## atp19 – ATP synthase subunit K, mitochondrial in Schizosaccharomyces pombe

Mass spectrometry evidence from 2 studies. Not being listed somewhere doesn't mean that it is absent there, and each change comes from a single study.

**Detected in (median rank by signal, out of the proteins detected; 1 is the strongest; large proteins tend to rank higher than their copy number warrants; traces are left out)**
• cultured cells [#1900 of 3600 (1 study)]

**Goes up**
• phosphate-free medium for 8 h vs before starvation — Schizosaccharomyces pombe whole-cell lysates — 1.7×
• phosphate-free medium for 12 h vs before starvation — Schizosaccharomyces pombe whole-cell lysates — 1.9×
• phosphate-free medium for 24 h vs before starvation — Schizosaccharomyces pombe whole-cell lysates — 2×